**Rattus norvegicus Lymphocyte-specific protein 1 (Lsp1)**

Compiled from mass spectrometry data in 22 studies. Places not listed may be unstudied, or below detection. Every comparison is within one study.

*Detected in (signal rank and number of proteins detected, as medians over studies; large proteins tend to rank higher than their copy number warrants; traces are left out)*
  thymus; rank 270 of 3800 (1 study)
  NR8383 cells; rank 810 of 6000 (1 study)
  lung; rank 1300 of 7600 (2 studies, 830 to 1700)
  bone marrow mesenchymal stromal cells; rank 2200 of 7300 (1 study)
  kidney; rank 2500 of 7300 (3 studies, 2200 to 4300)
  glomerulus; rank 2400 of 6200 (1 study)
  skeletal muscle; rank 1800 of 3400 (1 study)
  submandibular gland; rank 2800 of 4700 (1 study)
  trigeminal ganglion; rank 3300 of 4800 (1 study)
  cerebellar white matter; rank 3300 of 4900 (1 study)
  heart; rank 4000 of 6500 (2 studies, 3900 to 4000)
  kidney tubules; rank 3900 of 5900 (1 study)
  neurointermediate lobe of pituitary; rank 4500 of 7400 (2 studies, 4200 to 4700)

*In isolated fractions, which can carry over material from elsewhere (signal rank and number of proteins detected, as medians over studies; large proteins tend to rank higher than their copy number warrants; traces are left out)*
  right ventricle, mitochondria; rank 490 of 2500 (1 study)

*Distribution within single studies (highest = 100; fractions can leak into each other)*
  lung 100, skeletal muscle 32, kidney 29, testis 3
  microvascular fragment spheroids 100, angiotumoroids 28

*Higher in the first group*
  bile acid diet (1% w/w, 10 days) vs control diet, in colonic epithelial cells isolated from male Wistar Munich rats: 1.4× (n=5)
  4 h after 13.5 min ischemia-reperfusion vs early time point, without preconditioning, in left ventricular myocardium of adult male Sprague-Dawley rats: 1.8× (n=8)
  NHE6 knockout vs wild type, in hippocampus of young (1.5-month-old) male rats: 1.9× (n=7)
  NHE6 knockout vs wild type, in hippocampus of 8.5-month-old male rats: 2× (n=7)
  Tbx18 transduction vs GFP transduction, in neonatal rat ventricular myocytes in culture: 1.4× (n=5)

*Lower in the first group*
  angiotumoroid (tumor cells plus microvascular fragments) vs microvascular fragment spheroid, in angiotumoroids of primary rat breast tumor cells co-cultured with adipose-derived microvascular fragments in low-attachment culture vs spheroids of rat adipose-derived microvascular fragments grown in low-attachment culture: 3.4× (n=4)
  25 Gy irradiation vs non-irradiated control, 3 days after, in heart tissue of adult male Lewis rats: 1.3× (n=3)

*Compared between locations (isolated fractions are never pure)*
  defect callus with scaffold vs contralateral bone, diabetic rats, 21 days, in femoral bone tissue of rats: 1.3× higher (n=4)
  lung vs kidney, in Rattus norvegicus: 3.1× higher (n=4)
  testis vs kidney, in Rattus norvegicus: 8.6× lower (n=4)

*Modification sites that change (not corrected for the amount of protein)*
  S169 phosphorylation (Q4QQV6): aripiprazole vs untreated, in differentiated rat L6 myotubes: 2× higher (n=4)
  S169 phosphorylation (Q4QQV6): hyperosmotic stress vs untreated, in differentiated rat L6 myotubes: 2.2× lower (n=3)
  S181 phosphorylation (Q4QQV6): hyperosmotic stress vs untreated, in differentiated rat L6 myotubes: 2.2× lower (n=3)
  T167 phosphorylation (Q4QQV6): aripiprazole vs untreated, in differentiated rat L6 myotubes: 2× higher (n=4)
  T167 phosphorylation (Q4QQV6): hyperosmotic stress vs untreated, in differentiated rat L6 myotubes: 2.2× lower (n=3)